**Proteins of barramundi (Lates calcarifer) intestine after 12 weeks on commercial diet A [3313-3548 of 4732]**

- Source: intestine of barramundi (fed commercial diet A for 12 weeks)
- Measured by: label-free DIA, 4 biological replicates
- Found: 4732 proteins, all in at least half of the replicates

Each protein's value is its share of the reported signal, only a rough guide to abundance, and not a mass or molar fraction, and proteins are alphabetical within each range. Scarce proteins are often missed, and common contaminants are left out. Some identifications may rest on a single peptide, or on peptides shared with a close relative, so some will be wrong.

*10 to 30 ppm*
Gene or accession,Accession,Name
A0A4W6BHX9,A0A4W6BHX9,Ig-like domain-containing protein
A0A4W6BMY1,A0A4W6BMY1,Immunoglobulin subtype domain-containing protein
A0A4W6BNX4,A0A4W6BNX4,Nucleophosmin
A0A4W6BR84,A0A4W6BR84,Ig-like domain-containing protein
A0A4W6BSS4,A0A4W6BSS4,Sad1 and UNC84 domain containing 1b
A0A4W6BTH5,A0A4W6BTH5,Protein transport protein sec16
A0A4W6C1S2,A0A4W6C1S2,Calcium-transporting ATPase (EC 7.2.2.10)
A0A4W6C2Q7,A0A4W6C2Q7,UPAR/Ly6 domain-containing protein
A0A4W6C4A9,A0A4W6C4A9,Ion transport domain-containing protein
A0A4W6C9Y9,A0A4W6C9Y9,Si:ch1073-303k11.2
A0A4W6CDJ2,A0A4W6CDJ2,ENTH domain-containing protein
A0A4W6CDY3,A0A4W6CDY3,"Large ribosomal subunit protein bL9m (39S ribosomal protein L9, mitochondrial)"
A0A4W6CJU0,A0A4W6CJU0,"Immunoglobulin superfamily, member 3-like"
A0A4W6D131,A0A4W6D131,Ig-like domain-containing protein
A0A4W6D3Q3,A0A4W6D3Q3,NACHT domain-containing protein
A0A4W6D3W0,A0A4W6D3W0,Dedicator of cytokinesis 11
A0A4W6D461,A0A4W6D461,Ig-like domain-containing protein
A0A4W6D6I1,A0A4W6D6I1,Ig-like domain-containing protein
A0A4W6D782,A0A4W6D782,von Willebrand factor
A0A4W6DIM3,A0A4W6DIM3,Retinoic acid receptor RXR (Nuclear receptor subfamily 2 group B member)
A0A4W6DIW4,A0A4W6DIW4,Guanylate cyclase activator 2B
A0A4W6DM85,A0A4W6DM85,15-hydroxyprostaglandin dehydrogenase [NAD(+)]
A0A4W6DQT3,A0A4W6DQT3,VWFA domain-containing protein
A0A4W6DU23,A0A4W6DU23,Amine oxidase (EC 1.4.3.-)
A0A4W6DYU4,A0A4W6DYU4,Si:dkeyp-120h9.1
A0A4W6E5S2,A0A4W6E5S2,AIG1-type G domain-containing protein
A0A4W6EDX7,A0A4W6EDX7,Transmembrane 9 superfamily member
A0A4W6EE57,A0A4W6EE57,Coagulation factor IX (EC 3.4.21.22) (Christmas factor)
A0A4W6EES4,A0A4W6EES4,Uncharacterized protein
A0A4W6EFY9,A0A4W6EFY9,Ribonuclease P/MRP 30 subunit
A0A4W6EMZ1,A0A4W6EMZ1,RING-type domain-containing protein
A0A4W6ESG5,A0A4W6ESG5,Uncharacterized protein
A0A4W6EY29,A0A4W6EY29,EH domain binding protein 1 like 1
A0A4W6F4X4,A0A4W6F4X4,Thymosin beta
A0A4W6F669,A0A4W6F669,Ig-like domain-containing protein
A0A4W6F7I7,A0A4W6F7I7,ADF-H domain-containing protein
A0A4W6F7M6,A0A4W6F7M6,Leucine-rich repeats and calponin homology (CH) domain containing 4
A0A4W6FBJ4,A0A4W6FBJ4,Regulation of nuclear pre-mRNA domain containing 2a
A0A4W6FFB0,A0A4W6FFB0,NACHT domain-containing protein
A0A4W6FH49,A0A4W6FH49,Metalloendopeptidase (EC 3.4.24.-)
A0A4W6FHL1,A0A4W6FHL1,CCHC-type zinc finger nucleic acid binding protein (Cellular nucleic acid-binding protein) (Zinc finger protein 9)
A0A4W6FR28,A0A4W6FR28,C1q domain-containing protein
A0A4W6FTC3,A0A4W6FTC3,Apolipoprotein M
A0A4W6FXU9,A0A4W6FXU9,Serine hydrolase like
A0A4W6FZX0,A0A4W6FZX0,Pyruvate dehydrogenase E1 subunit alpha 1b
A0A4W6G8H0,A0A4W6G8H0,Dynactin subunit 6
A0A4W6GAH1,A0A4W6GAH1,"Ankyrin 2a, neuronal"
AASS,A0A4W6DSK5,Aminoadipate-semialdehyde synthase
ABCA1,A0A4W6CX94,"ATP-binding cassette, sub-family A (ABC1), member 1A"
ABCF1,A0A4W6CZR4,"ATP-binding cassette, sub-family F (GCN20), member 1"
ABI1,A0A4W6DWV2,Abl-interactor 1a
acin1b,A0A4W6BII7,Apoptotic chromatin condensation inducer 1b
ACOT11,A0A4W6E706,Acyl-CoA thioesterase 11
adar,A0A4W6FSU4,Adenosine deaminase RNA specific
ADCY9,A0A4W6DG80,adenylate cyclase (EC 4.6.1.1)
ADPRS,A0A4W6FAY6,ADP-ribosylhydrolase ARH3
AKTIP,A0A4W6ECE0,Akt interacting protein
ARHGAP35,A0A4W6EQC6,Rho GTPase-activating protein 35
ARL15,A0A4W6BK57,ADP-ribosylation factor-like 15a
ARL6IP1,A0A4W6DE04,ADP-ribosylation factor-like 6 interacting protein 1
ARMT1,A0A4W6CMI3,Sugar phosphate phosphatase (EC 2.1.1.-) (EC 3.1.3.-)
ATXN3L,A0A4W6FA90,ubiquitinyl hydrolase 1 (EC 3.4.19.12)
AVL9,A0A4W6G3X0,AVL9 homolog (S. cerevisiase)
BTAF1,A0A4W6D952,B-TFIID TATA-box binding protein associated factor 1
CADM4,A0A4W6DB82,Cell adhesion molecule 4
CC2D1A,A0A4W6CCC1,Coiled-coil and C2 domain containing 1A
CDC40,A0A4W6DF50,Cell division cycle 40 homolog (S. cerevisiae)
CDC5L,A0A4W6BVW1,CDC5 cell division cycle 5-like (S. pombe)
CDK5RAP3,A0A4W6DYS5,CDK5 regulatory subunit associated protein 3
CDS2,A0A4W6E8A8,Phosphatidate cytidylyltransferase (EC 2.7.7.41)
CERS5,A0A4W6E4G0,Ceramide synthase 5
cfd,A0A4W6C1F9,Peptidase S1 domain-containing protein
CKAP5,A0A4W6F1F4,Cytoskeleton associated protein 5
CLYBL,A0A4W6DDY5,Citrate lyase beta like
COMMD7,A0A4W6EX20,COMM domain containing 7
CWC27,A0A4W6C4M0,Spliceosome-associated protein CWC27 homolog (Probable inactive peptidyl-prolyl cis-trans isomerase CWC27 homolog)
DAPK2,A0A4W6DE37,Death associated protein kinase 2
DARS2,A0A4W6BRZ2,"Aspartyl-tRNA synthetase 2, mitochondrial"
DDX27,A0A4W6FI24,RNA helicase (EC 3.6.4.13)
ddx3xb,A0A4W6EWQ4,RNA helicase (EC 3.6.4.13)
DDX6,A0A4W6CBF8,RNA helicase (EC 3.6.4.13)
DERL2,A0A4W6DT21,Derlin
dnajc5gb,A0A4W6FQG6,"DnaJ (Hsp40) homolog, subfamily C, member 5 gamma b"
DOCK9,A0A4W6G3M7,Dedicator of cytokinesis 9
eif4e1c,A0A4W6C5E1,Eukaryotic translation initiation factor 4E family member 1c
EIF5AL1,A0A4W6CUC5,Eukaryotic translation initiation factor 5A (eIF-5A)
FGD4,A0A4W6BRS3,"FYVE, RhoGEF and PH domain containing 4a"
GATB,A0A4W6EPF3,"Glutamyl-tRNA(Gln) amidotransferase subunit B, mitochondrial (Glu-AdT subunit B) (EC 6.3.5.-) (Cytochrome oxidase assembly factor PET112 homolog) (PET112-like)"
GBF1,A0A4W6FFF1,Golgi brefeldin A resistant guanine nucleotide exchange factor 1
GDPD3,A0A4W6BT63,Glycerophosphodiester phosphodiesterase domain containing 3a
GLMN,A0A4W6FDJ1,"Glomulin, FKBP associated protein a"
GLS,A0A4W6DVS9,glutaminase (EC 3.5.1.2)
GNL3,A0A4W6DK68,Guanine nucleotide-binding protein-like 3
GPN1,A0A4W6CRT6,GPN-loop GTPase (EC 3.6.5.-)
hdac10,A0A4W6CYJ4,Histone deacetylase 10
HERC4,A0A4W6FC77,HECT and RLD domain containing E3 ubiquitin protein ligase 4
HHIPL1,A0A4W6F0T6,HHIP like 1
HSPA14,A0A4W6EKQ9,Heat shock protein 14
IFRD2,A0A4W6G7G9,Interferon-related developmental regulator 2
IMPDH,A0A4W6G7X5,Inosine-5'-monophosphate dehydrogenase (IMP dehydrogenase) (IMPD) (IMPDH) (EC 1.1.1.205)
INTS3,A0A4W6DSH2,Integrator complex subunit 3
irf10,A0A4W6ETV3,Interferon regulatory factor 10
ITGA7,A0A4W6DVU4,Integrin subunit alpha 7
JAGN1,A0A4W6DMX9,Jagunal homolog 1b
KCNAB2,A0A4W6FM97,Voltage-gated potassium channel subunit beta-2 (K(+) channel subunit beta-2) (Kv-beta-2)
LCLAT1,A0A4W6EE11,Lysocardiolipin acyltransferase 1
LOC108873885,A0A4W6DN44,Glucosamine-6-phosphate isomerase (EC 3.5.99.6) (Glucosamine-6-phosphate deaminase)
LOC108874022,A0A4W6BZH9,Golgi phosphoprotein 3
LOC108874240,A0A4W6C395,HMG box domain-containing protein
LOC108874794,A0A4W6BS93,Tripartite motif containing 35-13
LOC108874902,A0A4W6CTK0,Eukaryotic translation initiation factor 5A (eIF-5A)
LOC108875202,A0A4W6E121,Fibrinogen C-terminal domain-containing protein
LOC108875523,A0A4W6D7V1,Protein kinase C and casein kinase substrate in neurons protein 2
LOC108877261,A0A4W6CC94,Flavin-containing monooxygenase (EC 1.-.-.-)
LOC108877927,A0A4W6EQU2,Tetraspanin 2b
LOC108878177,A0A4W6G889,Apolipoprotein M
LOC108879049,A0A4W6D5U5,Signal transducing adaptor family member 2b
LOC108879848,A0A4W6D196,Glycolipid transfer protein domain-containing protein
LOC108880703,A0A4W6BP04,Ig-like domain-containing protein
LOC108881641,A0A4W6CRF7,UDP-glucuronosyltransferase (EC 2.4.1.17)
LOC108882400,A0A4W6F0N9,G domain-containing protein
LOC108882799,A0A4W6F8L6,MOB kinase activator 1Bb
LOC108886170,A0A4W6BWW0,Dynamin N-terminal domain-containing protein
LOC108890490,A0A4W6EDM6,small monomeric GTPase (EC 3.6.5.2)
LOC108890633,A0A4W6DQ20,Peptidase M60 domain-containing protein
LOC108894558,A0A4W6CMC4,Alpha-2-macroglobulin bait region domain-containing protein
LOC108895425,A0A4W6BT46,Peptidase S1 domain-containing protein
LOC108897453,A0A4W6ENQ5,Beta-2-microglobulin
LOC108898059,A0A4W6DAC6,"Cytochrome P450, family 46, subfamily A, polypeptide 1, tandem duplicate 4"
LOC108898831,A0A4W6CUG4,Peptidase metallopeptidase domain-containing protein
LOC108901469,A0A4W6BNT6,Serine/threonine-protein kinase 4 (EC 2.7.11.1)
LOC108902210,A0A4W6CN85,RING-type domain-containing protein
LOC127138993,A0A4W6C9H2,"Caspase 20, apoptosis-related cysteine peptidase"
LPGAT1,A0A4W6F147,Lysophosphatidylglycerol acyltransferase 1
LPIN2,A0A4W6EZK3,phosphatidate phosphatase (EC 3.1.3.4)
MAEA,A0A4W6G0R7,E3 ubiquitin-protein transferase MAEA (Macrophage erythroblast attacher)
MANF,A0A4W6BVF3,Mesencephalic astrocyte-derived neurotrophic factor
mapkapk3,A0A4W6F7Y4,MAPK activated protein kinase 3
MARCKS,A0A4W6FFF6,Myristoylated alanine-rich C-kinase substrate
MARS1,A0A4W6EFP3,"Methionine--tRNA ligase, cytoplasmic (EC 6.1.1.10) (Methionyl-tRNA synthetase)"
MECR,A0A4W6DGM5,"Enoyl-[acyl-carrier-protein] reductase, mitochondrial (EC 1.3.1.104) (2-enoyl thioester reductase)"
MMAA,A0A4W6ERA0,Metabolism of cobalamin associated A
MMP2,A0A4W6ECX0,72 kDa type IV collagenase (EC 3.4.24.24) (72 kDa gelatinase) (Matrix metalloproteinase-2)
MMS19,A0A4W6FD37,MMS19 nucleotide excision repair protein
MRE11,A0A4W6E9N7,Double-strand break repair protein
MRPS17,A0A4W6F963,Mitochondrial ribosomal protein S17
MTHFSD,A0A4W6C284,Methenyltetrahydrofolate synthase domain-containing protein
MTMR6,A0A4W6FT39,phosphatidylinositol-3-phosphatase (EC 3.1.3.64) (Phosphatidylinositol-3-phosphate phosphatase)
MTX1,A0A4W6DSJ7,Metaxin
NAT10,A0A4W6CWW7,RNA cytidine acetyltransferase (EC 2.3.1.-) (18S rRNA cytosine acetyltransferase)
ndufb4,A0A4W6F7S7,NADH dehydrogenase [ubiquinone] 1 beta subcomplex subunit 4 (Complex I-B15) (NADH-ubiquinone oxidoreductase B15 subunit)
NIPSNAP1,A0A4W6ECT5,Nipsnap homolog 1 (C. elegans)
NMNAT1,A0A4W6CGT3,Nicotinamide-nucleotide adenylyltransferase (EC 2.7.7.1) (EC 2.7.7.18)
NPC1,A0A4W6BYP4,"Niemann-Pick disease, type C1"
NUBP1,A0A4W6C276,"Nucleotide binding protein 1 (MinD homolog, E. coli)"
NUP188,A0A4W6BQN3,Nucleoporin NUP188
NXF1,A0A4W6EWE6,Nuclear RNA export factor 1a
NXN,A0A4W6DLQ3,Nucleoredoxin (EC 1.8.1.8)
olah,A0A4W6EGN2,oleoyl-[acyl-carrier-protein] hydrolase (EC 3.1.2.14)
OPTN,A0A4W6F429,Optineurin
OXR1,A0A4W6E0I2,Oxidation resistance protein 1
PACSIN1,A0A4W6D7B6,Protein kinase C and casein kinase substrate in neurons 1b
PAM16,A0A4W6BQY6,Presequence translocase associated motor 16
pdia2,A0A4W6EPY1,Protein disulfide-isomerase (EC 5.3.4.1)
PI4KA,A0A4W6DHK9,1-phosphatidylinositol 4-kinase (EC 2.7.1.67)
PLCXD3,A0A4W6CDL4,"Phosphatidylinositol-specific phospholipase C, X domain containing 3"
PMPCA,A0A4W6CEM7,Mitochondrial-processing peptidase subunit alpha (Alpha-MPP) (Inactive zinc metalloprotease alpha)
PNMT,A0A4W6BMK0,Phenylethanolamine N-methyltransferase
POLR2H,A0A4W6D8T4,"DNA-directed RNA polymerases I, II, and III subunit RPABC3"
PPP2R5A,A0A4W6EZW2,Serine/threonine protein phosphatase 2A regulatory subunit
PPP6R3,A0A4W6BIR3,"Protein phosphatase 6, regulatory subunit 3"
prkacaa,A0A4W6FXY2,cAMP-dependent protein kinase catalytic subunit alpha (EC 2.7.11.11)
PRMT5,A0A4W6CSS6,Protein arginine N-methyltransferase 5 (EC 2.1.1.320)
PRPF31,A0A4W6D383,U4/U6 small nuclear ribonucleoprotein Prp31 (Pre-mRNA-processing factor 31)
PSMB7,A0A4W6DKG0,Proteasome subunit beta
PTGES2,A0A4W6CQ50,Prostaglandin E synthase 2 (EC 5.3.99.3) (Microsomal prostaglandin E synthase 2)
PTPN23,A0A4W6CAI8,"Protein tyrosine phosphatase, non-receptor type 23, a"
PXMP2,A0A4W6GBE1,Peroxisomal membrane protein 2
RAB32,A0A4W6CW46,Ras-related protein Rab
RAB3GAP1,A0A4W6EJU8,Rab3 GTPase-activating protein catalytic subunit
RABL6,A0A4W6FN00,"RAB, member RAS oncogene family like 6"
RAF1,A0A4W6EQM8,RAF proto-oncogene serine/threonine-protein kinase (EC 2.7.11.1) (Raf-1)
RALGAPB,A0A4W6CF06,Ral GTPase activating protein non-catalytic subunit beta
RNGTT,A0A4W6EFZ1,mRNA-capping enzyme
rpz4,A0A4W6BVV9,Rapunzel 4
RTF2,A0A4W6E9J9,Replication termination factor 2 (Replication termination factor 2 domain-containing protein 1)
RUSF1,A0A4W6CJQ6,RUS family member 1
SACS,A0A4W6FY11,Sacsin molecular chaperone
SGSH,A0A4W6CI03,N-sulfoglucosamine sulfohydrolase (sulfamidase)
SHOC2,A0A4W6DB48,SHOC2 leucine rich repeat scaffold protein
si:dkey-14d8.1,A0A4W6BJP6,C2H2-type domain-containing protein
SKIC3,A0A4W6G8N1,SKI3 subunit of superkiller complex
SLC18B1,A0A4W6EWD6,Solute carrier family 18 member B1
slc25a17l,A0A4W6DR00,Solute carrier family 25 member 17
SLC44A1,A0A4W6BRJ3,Choline transporter-like protein
SMARCC2,A0A4W6EGA6,"SWI/SNF related, matrix associated, actin dependent regulator of chromatin subfamily c member 2"
SNAP23,A0A4W6CQE1,Synaptosomal-associated protein
SNRPD1,A0A4W6DSV4,Small nuclear ribonucleoprotein Sm D1 (snRNP core protein D1)
SNTB1,A0A4W6C3J6,"Syntrophin, basic 1"
SNX17,A0A4W6E3B6,Sorting nexin-17
SNX7,A0A4W6EPN1,Sorting nexin 7
SRSF5,A0A4W6FW38,Serine and arginine rich splicing factor 5b
srsf9,A0A4W6CT22,Serine and arginine rich splicing factor 9
STAT4,A0A4W6BTI4,Signal transducer and activator of transcription
STRN4,A0A4W6EQW9,Striatin 4
STX12,A0A4W6CTE0,Syntaxin 12
SURF1,A0A4W6BP67,SURF1-like protein
SYNJ1,A0A4W6FVU5,phosphoinositide 5-phosphatase (EC 3.1.3.36)
TAB1,A0A4W6CX27,TGF-beta activated kinase 1 (MAP3K7) binding protein 1
TBC1D23,A0A4W6DZT3,TBC1 domain family member 23
TBRG4,A0A4W6DSL7,FAST kinase domain-containing protein 4 (Protein TBRG4) (Transforming growth factor beta regulator 4)
tgm2l,A0A4W6DD06,Transglutaminase-like domain-containing protein
THBS4,A0A4W6G961,Thrombospondin 4a
THOC2,A0A4W6FR14,THO complex subunit 2
TMED1,A0A4W6FXL5,Transmembrane p24 trafficking protein 1a
TMEM11,A0A4W6BP34,Transmembrane protein 11
TMEM120A,A0A4W6BQZ7,Transmembrane protein 120Ab
TMTC3,A0A4W6C1Q0,dolichyl-phosphate-mannose--protein mannosyltransferase (EC 2.4.1.109)
tns2a,A0A4W6DBJ3,Tensin 2a
TOR1A,A0A4W6EZ36,Torsin
TPBG,A0A4W6E7D4,Trophoblast glycoprotein b
TPD52,A0A4W6DZ21,Tumor protein D52
TRRAP,A0A4W6FA16,Transformation/transcription domain associated protein
TTC7B,A0A4W6FC32,Tetratricopeptide repeat domain 7B
usp4,A0A4W6F399,Ubiquitin carboxyl-terminal hydrolase 4 (EC 3.4.19.12) (Deubiquitinating enzyme 4) (Ubiquitin thioesterase 4) (Ubiquitin-specific-processing protease 4)
VARS2,A0A4W6DA42,valine--tRNA ligase (EC 6.1.1.9) (Valyl-tRNA synthetase)
VBP1,A0A4W6CDL0,Prefoldin subunit 3
VCPIP1,A0A4W6CLN2,ubiquitinyl hydrolase 1 (EC 3.4.19.12)
VIRMA,A0A4W6CHS3,Vir like m6A methyltransferase associated
WDR12,A0A4W6EGG4,Ribosome biogenesis protein WDR12 (WD repeat-containing protein 12)
WDR26,A0A4W6EKB4,WD repeat-containing protein 26
WDR5B,A0A4W6BVR1,WD repeat domain 5
WDR91,A0A4W6F2U4,WD repeat-containing protein 91
ZC3H7A,A0A4W6BX79,Zinc finger CCCH-type containing 7A
ZDHHC13,A0A4W6EKF8,Palmitoyltransferase (EC 2.3.1.225)
zgc:101540,A0A4W6CZL7,long-chain-fatty-acid--CoA ligase (EC 6.2.1.3) (Long-chain-fatty-acid--CoA ligase)